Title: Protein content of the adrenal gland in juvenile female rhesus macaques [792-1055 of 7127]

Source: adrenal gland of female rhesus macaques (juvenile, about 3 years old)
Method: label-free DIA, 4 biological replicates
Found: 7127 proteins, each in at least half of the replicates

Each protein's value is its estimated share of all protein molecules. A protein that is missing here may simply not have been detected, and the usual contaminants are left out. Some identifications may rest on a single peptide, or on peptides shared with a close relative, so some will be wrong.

Gene or accession,Accession,Name,Abundance (%),Found in
RPL23,A0A1D5R3G7,Large ribosomal subunit protein uL14,0.013,4/4
FABP5,F6YIY5,Fatty acid binding protein 5,0.013,4/4
EGK_11809,G7MJ28,Histidine-rich glycoprotein,0.013,4/4
EPRS1,F7E161,Glutamyl-prolyl-tRNA synthetase 1,0.013,4/4
PAFAH1B3,F7GVZ1,Platelet-activating factor acetylhydrolase IB subunit alpha1,0.013,4/4
LRRC47,H9F6E2,Leucine-rich repeat-containing protein 47,0.013,4/4
RUVBL2,F6ZUY6,RuvB-like helicase,0.013,4/4
VPS35,A0A1D5QC07,Vacuolar protein sorting-associated protein 35,0.013,4/4
EGK_08570,F7A4A6,Dynein light chain,0.013,4/4
A0A1D5QAA8,A0A1D5QAA8,,0.013,3/4
F6X927,F6X927,,0.013,4/4
PGD,F7GIV7,"6-phosphogluconate dehydrogenase, decarboxylating",0.013,4/4
TRIM28,I2CWA1,Transcription intermediary factor 1-beta,0.013,4/4
PAFAH1B1,F7AE78,Platelet-activating factor acetylhydrolase IB subunit alpha,0.013,4/4
EGK_01062,G7MIF1,Adenosylhomocysteinase,0.013,4/4
EGK_14010,G7MM23,26S proteasome regulatory subunit 7,0.013,4/4
NID1,F7DF16,Nidogen-1,0.013,4/4
LOC719242,F7BSX3,Large ribosomal subunit protein eL20,0.013,4/4
MAT2A,H9FUH5,S-adenosylmethionine synthase,0.013,4/4
EGK_14422,G7MQH0,Tubulin beta chain,0.013,4/4
A0A1D5R8D1,A0A1D5R8D1,,0.013,4/4
A0A1D5RJF7,A0A1D5RJF7,,0.013,4/4
ANXA1,F7D2H1,Annexin,0.013,4/4
PLG,P12545,Plasminogen,0.013,4/4
LOC696134,A0A1D5QRZ8,Uncharacterized protein,0.013,4/4
EHD1,A0A1D5Q525,EH domain-containing protein 1,0.013,4/4
CBR4,G7MSA6,3-oxoacyl-[acyl-carrier-protein] reductase,0.013,4/4
CMPK1,F7DMM9,UMP-CMP kinase,0.013,4/4
CROCC,F7F2G6,"Ciliary rootlet coiled-coil, rootletin",0.012,4/4
AHSA1,A0A1D5QXA8,Activator of 90 kDa heat shock protein ATPase homolog 1,0.012,4/4
SUB1,F7AF44,Activated RNA polymerase II transcriptional coactivator p15,0.012,4/4
IGF2,A0A1D5R7J7,Insulin-like growth factor 2,0.012,4/4
GPX3,A0A1D5QUU6,Glutathione peroxidase,0.012,4/4
ACSS3,F6T734,"Acyl-CoA synthetase short-chain family member 3, mitochondrial",0.012,4/4
F6SPT7,F6SPT7,,0.012,3/4
NDUFS5,H9FMQ9,NADH dehydrogenase [ubiquinone] iron-sulfur protein 5,0.012,4/4
FLNB,F6YS66,Filamin B,0.012,4/4
NDUFS2,H9FMK6,"NADH dehydrogenase [ubiquinone] iron-sulfur protein 2, mitochondrial",0.012,4/4
A0A1D5RDD4,A0A1D5RDD4,,0.012,4/4
DBI,A0A1D5QD17,Acyl-CoA-binding protein,0.012,4/4
DAZAP1,F7DU86,Cold-inducible RNA-binding protein,0.012,4/4
F6XVA9,F6XVA9,,0.012,4/4
EGK_01687,G7MEN0,40S ribosomal protein S25,0.012,4/4
PSMD14,A0A1D5Q405,26S proteasome non-ATPase regulatory subunit 14,0.012,4/4
A0A1D5QN88,A0A1D5QN88,,0.012,4/4
A0A1D5Q2R6,A0A1D5Q2R6,Purine rich element binding protein A,0.012,4/4
PEPD,G7NLG9,Xaa-Pro dipeptidase,0.012,4/4
DHX15,F6YQX3,ATP-dependent RNA helicase DHX15,0.012,4/4
ME1,G7MPT7,Malic enzyme,0.012,4/4
ANXA11,F7G8I3,Annexin,0.012,4/4
APOB,A0A1D5QKX6,Apolipoprotein B-100,0.012,4/4
F6X8A9,F6X8A9,,0.012,4/4
A0A1D5R5M1,A0A1D5R5M1,,0.012,4/4
EGK_02871,G7N3F3,Small ribosomal subunit protein eS10,0.012,4/4
CAPN2,H9EQA5,Calpain-2 catalytic subunit,0.012,4/4
RBP1,F7A9X9,Retinol binding protein 1,0.012,4/4
DCTN2,F6UW67,Dynactin subunit 2,0.012,4/4
DNM2,I2CY05,Dynamin-2,0.012,4/4
RAB3D,A0A1D5R9N2,Ras-related protein Rab-3,0.012,4/4
PRKACB,A0A1D5Q2Z5,cAMP-dependent protein kinase,0.012,4/4
F6VSH3,F6VSH3,,0.012,4/4
F7HHF9,F7HHF9,26S proteasome regulatory subunit 4,0.012,4/4
ATP2B4,F7HU61,Calcium-transporting ATPase,0.012,4/4
F6QL03,F6QL03,,0.012,4/4
SSBP1,A0A1D5QD86,"Single-stranded DNA-binding protein, mitochondrial",0.012,4/4
PLEC,F6X5W2,Plectin,0.012,4/4
RALYL,H9EMQ8,RNA-binding Raly-like protein isoform 1,0.012,4/4
ATP6V1A,F7HT50,V-type proton ATPase catalytic subunit A,0.012,4/4
HEBP1,F6UQB6,Heme-binding protein 1,0.012,4/4
EGK_01892,G7MF61,Torsin-1A-interacting protein 1,0.012,4/4
TNS1,A0A1D5QDC2,Tensin 1,0.012,4/4
EGK_09812,G7NKX1,Basigin,0.012,4/4
NAXD,A0A1I7Q469,ATP-dependent (S)-NAD(P)H-hydrate dehydratase,0.012,4/4
TFAM,F7FXP0,"Transcription factor A, mitochondrial",0.012,4/4
NCAM1,F6RM33,Neural cell adhesion molecule 1,0.012,4/4
A0A1D5QKU8,A0A1D5QKU8,,0.012,4/4
A0A1D5QQW6,A0A1D5QQW6,,0.011,4/4
IVD,A0A1D5QP50,"Isovaleryl-CoA dehydrogenase, mitochondrial",0.011,4/4
KCNS3,F7HGM9,Delayed-rectifier potassium channel regulatory subunit KCNS3,0.011,4/4
NAPA,F6Z997,Alpha-soluble NSF attachment protein,0.011,4/4
A0A1D5Q088,A0A1D5Q088,,0.011,4/4
EGK_08060,G7NI38,Mitochondrial 2-oxoglutarate/malate carrier protein,0.011,4/4
A0A1D5R1D9,A0A1D5R1D9,,0.011,4/4
A0A1D5R4Q7,A0A1D5R4Q7,,0.011,4/4
EIF2S1,F7EFD7,Eukaryotic translation initiation factor 2 subunit 1,0.011,4/4
ALAD,H9EVD3,Delta-aminolevulinic acid dehydratase,0.011,4/4
F7GWY2,F7GWY2,,0.011,4/4
PPIE,F6X005,Peptidyl-prolyl cis-trans isomerase E,0.011,4/4
ETF1,F7CTK0,Eukaryotic peptide chain release factor subunit 1,0.011,4/4
EGK_03970,G7N7R5,"Acyl-CoA synthetase short-chain family member 3, mitochondrial",0.011,4/4
PDLIM5,A0A1D5R093,PDZ and LIM domain 5,0.011,4/4
A0A1D5QBE0,A0A1D5QBE0,,0.011,4/4
EGK_13949,G7MLX0,Lanosterol 14-alpha demethylase,0.011,4/4
NAGA,A0A1D5R1R4,Alpha-galactosidase,0.011,4/4
EGK_20384,G7NSZ6,Peptidyl-prolyl cis-trans isomerase D,0.011,4/4
RPL8,G7N0D2,Large ribosomal subunit protein uL2,0.011,4/4
RPL32,F7B979,Ribosomal protein L32,0.011,4/4
DYNLRB1,F7B1L6,Dynein light chain roadblock,0.011,4/4
SSR1,F6UGF5,Translocon-associated protein subunit alpha,0.011,4/4
HTRA2,F6UNR7,"Serine protease HTRA2, mitochondrial",0.011,4/4
LRRC59,F7HBZ3,Leucine-rich repeat-containing protein 59,0.011,4/4
FAM114A1,F7GKZ3,Family with sequence similarity 114 member A1,0.011,4/4
SLC25A10,F7H0R4,Mitochondrial dicarboxylate carrier,0.011,4/4
SF3B3,G7NQQ5,Splicing factor 3B subunit 3,0.011,4/4
A0A1D5QPG0,A0A1D5QPG0,,0.011,4/4
KRT8,F6U9A3,"Keratin, type II cytoskeletal 8",0.011,4/4
A0A1D5Q933,A0A1D5Q933,,0.011,4/4
KHDRBS1,H9EMX6,"KH domain-containing, RNA-binding, signal transduction-associated protein 1",0.011,4/4
VAPB,F7ATW4,VAMP associated protein B and C,0.011,4/4
HMGCL,H9Z8B6,"Hydroxymethylglutaryl-CoA lyase, mitochondrial",0.011,4/4
F7GJL7,F7GJL7,,0.011,4/4
SYPL1,F7B9I1,Synaptophysin like 1,0.011,4/4
PCCB,F7DJ09,"Propionyl-CoA carboxylase beta chain, mitochondrial",0.011,4/4
A0A1D5Q1D2,A0A1D5Q1D2,,0.011,4/4
GNAI2,F7FD32,Guanine nucleotide-binding protein G(i) subunit alpha-2,0.011,4/4
GGH,F7E4X1,folate gamma-glutamyl hydrolase,0.011,4/4
PYGB,F6RV78,"Alpha-1,4 glucan phosphorylase",0.011,4/4
F7HI62,F7HI62,Microtubule-associated proteins 1A/1B light chain 3B,0.011,4/4
A0A1D5QBF8,A0A1D5QBF8,,0.011,4/4
ZYX,H9ZDD0,Zyxin,0.011,4/4
TLN2,F7C628,Talin 2,0.011,4/4
PDIA5,G7MKK4,Protein disulfide-isomerase A5,0.011,4/4
A0A1D5QKD3,A0A1D5QKD3,,0.011,4/4
A0A1D5R0P8,A0A1D5R0P8,,0.011,4/4
EGK_07119,G7ND70,"Isobutyryl-CoA dehydrogenase, mitochondrial",0.011,4/4
ANXA4,A0A1D5R5Q6,Annexin,0.011,4/4
FABP3,G7MI71,Fatty acid binding protein 3,0.011,4/4
EGK_20242,G7NS22,Hydroxyacyl-CoA dehydrogenase trifunctional multienzyme complex subunit beta,0.011,4/4
SAMHD1,G7N4W9,Deoxynucleoside triphosphate triphosphohydrolase SAMHD1,0.011,4/4
CORO1B,G7NBX7,Coronin,0.011,4/4
RPS17,F6U8N3,Small ribosomal subunit protein eS17,0.011,4/4
MYO1C,H9Z082,Unconventional myosin-Ic,0.011,4/4
EGK_10732,G7NMA8,Translocase of outer mitochondrial membrane 40,0.011,4/4
TPD52L2,A0A1D5Q3P0,TPD52 like 2,0.011,4/4
EGK_04326,G7N699,GOLD domain-containing protein,0.011,4/4
ESRRB,F7DBF0,Estrogen related receptor beta,0.011,4/4
MRPS36,H9YXX5,"28S ribosomal protein S36, mitochondrial",0.01,4/4
CEPT1,F7HL54,Choline/ethanolaminephosphotransferase 1,0.01,4/4
PSMC4,F7HIL8,26S proteasome regulatory subunit 6B,0.01,4/4
F6QDA6,F6QDA6,,0.01,4/4
TMEM205,H9YY46,Transmembrane protein 205,0.01,4/4
EGK_19765,G7N293,small monomeric GTPase,0.01,4/4
MUT,H9FUQ7,"Methylmalonyl-CoA mutase, mitochondrial",0.01,4/4
MCAM,A0A1D5Q716,Cell surface glycoprotein MUC18,0.01,4/4
A0A1D5RDY2,A0A1D5RDY2,,0.01,4/4
PPT1,A0A1D5QL55,Palmitoyl-protein thioesterase 1,0.01,4/4
TMED9,F6WAB3,Transmembrane emp24 domain-containing protein 9,0.01,4/4
KYAT3,F6UIB5,Kynurenine--oxoglutarate transaminase 3,0.01,4/4
EIF6,A0A1D5R862,Eukaryotic translation initiation factor 6,0.01,4/4
F7FQN1,F7FQN1,,0.01,4/4
NARS1,A0A1D5QCG7,"Asparagine--tRNA ligase, cytoplasmic",0.01,4/4
F7F1P8,F7F1P8,,0.01,4/4
PRXL2A,H9Z3J8,Peroxiredoxin-like 2A,0.01,4/4
A0A1D5RIU6,A0A1D5RIU6,,0.01,4/4
A0A1D5RBF7,A0A1D5RBF7,,0.01,4/4
MPST,F7EJT9,Sulfurtransferase,0.01,4/4
RARS1,F7ED88,"Arginine--tRNA ligase, cytoplasmic",0.01,4/4
A0A1D5Q585,A0A1D5Q585,,0.01,4/4
AP2A1,H9FQK7,AP-2 complex subunit alpha,0.01,4/4
A0A1D5Q4Q7,A0A1D5Q4Q7,,0.01,4/4
CNDP1,F7EW08,Cytosolic non-specific dipeptidase,0.01,4/4
F7EF31,F7EF31,,0.01,4/4
EGK_11536,G7ML03,ADP-ribosylation factor,0.01,4/4
TUBA4A,F6QRE8,Tubulin alpha chain,0.01,4/4
LDLR,A0A1D5QX54,Low-density lipoprotein receptor,0.01,4/4
IARS,G7NF14,"Isoleucine--tRNA ligase, cytoplasmic",0.01,4/4
NDUFB8,H9F2F5,"NADH dehydrogenase [ubiquinone] 1 beta subcomplex subunit 8, mitochondrial",0.01,4/4
PABPC4,F6QKA5,Polyadenylate-binding protein,0.01,4/4
EGK_15656,G7MSR9,Large ribosomal subunit protein uL6,0.01,4/4
ALDH3A2,A0A1D5QV70,Aldehyde dehydrogenase,0.01,4/4
TOM1,F6QK45,Target of myb1 membrane trafficking protein,0.01,4/4
AP2B1,H9FQN1,AP complex subunit beta,0.01,4/4
CFL2,G7MXF7,Cofilin-2,0.01,4/4
MYLK2,F6SXZ6,"Myosin light chain kinase 2, skeletal/cardiac muscle",0.01,4/4
A0A1D5QKS3,A0A1D5QKS3,,0.01,4/4
EGK_10871,G7NLM4,U1 small nuclear ribonucleoprotein 70 kDa,0.01,4/4
SEPTIN11,A0A1D5QBP6,Septin,0.01,4/4
PSMD11,G7NGU5,26S proteasome non-ATPase regulatory subunit 11,0.01,4/4
F6XR95,F6XR95,,0.01,4/4
C4B,H9YW54,Complement C4-B preproprotein,0.01,4/4
THY1,F7EW76,Thy-1 membrane glycoprotein,0.01,4/4
COBLL1,F6XAJ6,Cordon-bleu WH2 repeat protein like 1,0.0099,4/4
PRDX4,H9ER83,thioredoxin-dependent peroxiredoxin,0.0099,4/4
DCXR,H9EWZ4,L-xylulose reductase,0.0099,4/4
NDUFA5,I0FJB7,NADH dehydrogenase [ubiquinone] 1 alpha subcomplex subunit 5,0.0099,4/4
EGK_20722,G7NSF2,Ku domain-containing protein,0.0099,4/4
EPB41L3,A0A1D5Q5C5,Erythrocyte membrane protein band 4.1 like 3,0.0099,4/4
A0A1D5QR02,A0A1D5QR02,,0.0099,4/4
A0A1D5Q182,A0A1D5Q182,,0.0099,4/4
REEP5,F6VJ89,Receptor expression-enhancing protein,0.0098,4/4
GM2A,A0A1D5RJB7,Ganglioside GM2 activator,0.0098,4/4
AHRR,H9EN72,Programmed cell death protein 6,0.0098,4/4
GNB1,H9FT57,Guanine nucleotide-binding protein G(I)/G(S)/G(T) subunit beta-1,0.0098,4/4
NDUFV2,F7HLZ3,"NADH dehydrogenase [ubiquinone] flavoprotein 2, mitochondrial",0.0098,4/4
F7EJW4,F7EJW4,NADH dehydrogenase [ubiquinone] iron-sulfur protein 5,0.0098,4/4
A0A1D5QES7,A0A1D5QES7,,0.0098,4/4
A0A1D5QLC1,A0A1D5QLC1,,0.0098,4/4
SPARC,G7MVP0,SPARC,0.0097,4/4
F7BKH1,F7BKH1,,0.0097,4/4
LOC722929,F7HTD6,Tubulin beta chain,0.0097,4/4
EGK_04932,G7N991,Collagen alpha-3(VI) chain,0.0097,4/4
TXNL1,A0A1D5R8L9,Thioredoxin-like protein 1,0.0096,4/4
PDAP1,F7BKG0,PDGFA associated protein 1,0.0096,4/4
APEX1,F7GIK6,DNA repair nuclease/redox regulator APEX1,0.0096,4/4
RAB13,I0FJZ6,Ras-related protein Rab-13,0.0096,4/4
HTATIP2,A0A1D5QJG6,Protein arginine N-methyltransferase 3,0.0096,4/4
F7H4L0,F7H4L0,,0.0096,4/4
G7NSK0,G7NSK0,,0.0096,4/4
UBE2I,F6PWX4,Ubiquitin conjugating enzyme E2 I,0.0096,4/4
USP14,A0A1D5QG07,Ubiquitin carboxyl-terminal hydrolase,0.0095,4/4
C10orf116,F7H4Y0,Adipose specific 2,0.0095,4/4
TXNDC17,A0A1D5RCZ3,Thioredoxin domain-containing protein 17,0.0095,4/4
EGK_11226,G7MK07,"Oxygen-dependent coproporphyrinogen-III oxidase, mitochondrial",0.0095,4/4
A0A1D5Q909,A0A1D5Q909,,0.0095,4/4
ATP2A2,A0A1D5Q794,Calcium-transporting ATPase,0.0095,4/4
HSPE1,H9FAV3,"10 kDa heat shock protein, mitochondrial",0.0095,4/4
EGK_06285,G7NDF0,Mitochondrial carrier homolog 2,0.0095,4/4
HSD17B6,F7A368,17-beta-hydroxysteroid dehydrogenase type 6,0.0095,4/4
TMEM33,F7H2H1,Transmembrane protein 33,0.0094,4/4
FKBP9,A0A1D5QGK8,peptidylprolyl isomerase,0.0094,4/4
A0A1D5R0S2,A0A1D5R0S2,,0.0094,4/4
EGK_04990,G7N9D7,Protein phosphatase 1 regulatory subunit 7,0.0094,4/4
SAFB,H9FY79,Scaffold attachment factor B1 isoform 3,0.0094,4/4
F7DWN8,F7DWN8,Isochorismatase domain containing 2,0.0093,4/4
PSMA7,H9FXA8,Proteasome subunit alpha type,0.0093,4/4
HP1BP3,F7FSW1,Heterochromatin protein 1-binding protein 3,0.0093,4/4
EGK_07765,G7NGA3,Cytochrome c,0.0093,4/4
UROD,G7MGP2,Uroporphyrinogen decarboxylase,0.0093,4/4
SERPINC1,A0N066,Antithrombin-III,0.0093,4/4
A0A1D5Q442,A0A1D5Q442,,0.0093,4/4
LOC705696,G7NQG9,Eukaryotic translation initiation factor 3 subunit C,0.0092,4/4
LOC702125,F7G6G0,AAA+ ATPase domain-containing protein,0.0092,4/4
DPM1,F7H498,Dolichol-phosphate mannosyltransferase subunit 1,0.0092,4/4
AUH,F7APJ9,AU RNA binding methylglutaconyl-CoA hydratase,0.0092,4/4
CRIP2,H9FQ52,Cysteine-rich protein 2,0.0092,4/4
PSMD6,F7GFM2,26S proteasome non-ATPase regulatory subunit 6,0.0092,4/4
UBE2M,F6Z6D4,NEDD8-conjugating enzyme UBC12,0.0092,4/4
LAMB2,I0FRM8,Laminin subunit beta-2,0.0092,4/4
F7ESV5,F7ESV5,,0.0092,4/4
RTCB,F7HFI7,RNA-splicing ligase RtcB homolog,0.0092,4/4
LSM7,F6YRH7,U6 snRNA-associated Sm-like protein LSm7,0.0092,4/4
HINT2,F7GRL0,Histidine triad nucleotide binding protein 2,0.0092,4/4
CA1,F7CLQ5,Carbonic anhydrase,0.0091,4/4
HSPA4L,H9FRE5,Heat shock 70 kDa protein 4L,0.0091,4/4
CENPVL3,F7CUC3,Centromere protein V like 3,0.0091,4/4
SLC26A2,F6TNJ1,Sulfate transporter,0.0091,4/4
BTK,F7BGN5,Mitochondrial import inner membrane translocase subunit,0.0091,4/4
GBE1,A0A1D5R8L3,"1,4-alpha-glucan-branching enzyme",0.0091,4/4
ADD3,H9EUT6,Gamma-adducin isoform b,0.0091,4/4
A0A1D5Q5J0,A0A1D5Q5J0,,0.0091,4/4
FKBP3,A0A1D5RJL3,peptidylprolyl isomerase,0.0091,4/4
CLUH,A0A1D5QEG3,Clustered mitochondria protein homolog,0.0091,4/4
A0A1D5QV29,A0A1D5QV29,,0.009,4/4
ILVBL,F6YYE8,2-hydroxyacyl-CoA lyase 2,0.009,4/4
HAGH,A0A1D5QTM2,"Hydroxyacylglutathione hydrolase, mitochondrial",0.009,4/4
KPNB1,H9EP23,Importin subunit beta-1,0.009,4/4
GCLC,F7EZ43,Glutamate--cysteine ligase,0.009,4/4
PSMB2,F6XJL9,Proteasome subunit beta,0.009,4/4
ACTR1B,A0A1D5Q1K4,Actin related protein 1B,0.009,4/4
AP2S1,A0A1D5QDS7,AP-2 complex subunit sigma,0.009,4/4
DHRS1,F6TF03,Dehydrogenase/reductase SDR family member 1,0.009,4/4
A0A1D5Q2C4,A0A1D5Q2C4,,0.009,4/4
SEC31A,F6WSK8,Protein transport protein Sec31A,0.009,4/4
SOD3,H9FYU6,Superoxide dismutase [Cu-Zn],0.009,4/4